PF3D7_1213600 – Dynein light chain in Plasmodium falciparum [Q8I5R9]

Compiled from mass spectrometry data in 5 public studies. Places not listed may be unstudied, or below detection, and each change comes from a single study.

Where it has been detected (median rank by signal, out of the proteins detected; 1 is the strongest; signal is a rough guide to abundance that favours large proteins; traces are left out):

- gametocytes: rank 1100 of 4300 (1 study)
- stage V gametocytes: rank 830 of 2300 (1 study)
- cultured cells: rank 1500 of 3800 (2 studies, 830 to 2100)
- asexual blood stage (Plasmodium falciparum with Homo sapiens): rank 1800 of 5900 (1 study)

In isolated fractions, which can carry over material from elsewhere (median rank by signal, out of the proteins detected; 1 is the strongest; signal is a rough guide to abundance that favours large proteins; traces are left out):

- gametocytes, 25-35% sucrose fraction: rank 180 of 1600 (1 study)

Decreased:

- DPL deletion vs wild type, day 9 — Plasmodium falciparum IGP2 gametocytes in cultured human red blood cells — 2x (n=4)
- DPL deletion vs wild type, day 12 — Plasmodium falciparum IGP2 gametocytes in cultured human red blood cells — 1.9x (n=4)